**Zymomonas mobilis rplB, Large ribosomal subunit protein uL2**

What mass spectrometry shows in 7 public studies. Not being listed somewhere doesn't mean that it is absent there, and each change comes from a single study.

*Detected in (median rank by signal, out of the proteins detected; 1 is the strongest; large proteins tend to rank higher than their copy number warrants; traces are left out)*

• cultured cells — rank 36 of 1500 (7 studies, 28 to 51)

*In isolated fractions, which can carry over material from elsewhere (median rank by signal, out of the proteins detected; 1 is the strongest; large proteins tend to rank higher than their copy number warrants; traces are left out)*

• cultured cells, culture medium — rank 67 of 1200 (1 study)

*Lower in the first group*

• cell pellets of Zymomonas mobilis ZM4 expressing Caulobacter crescentus glycosyl hydrolase GH3 | cellobiose-adapted growth vs glucose growth | 2.2× (n=3)
• Zymomonas mobilis ZM4 cells grown in minimal medium with glucose vs Zymomonas mobilis ZM4 cells grown in rich medium with glucose | minimal vs rich medium, anaerobic, stationary phase | 1.6× (n=3)
• anaerobic minimal-medium cultures of Zymomonas mobilis ZM4 grown on glucose | 6 h vs first sample during ammonium-limited shift to N2 fixation | 1.7× (n=3)
• Zymomonas mobilis ZM4 cultures grown anaerobically | 0.8 M ethanol vs untreated minimal medium | 1.7× (n=3)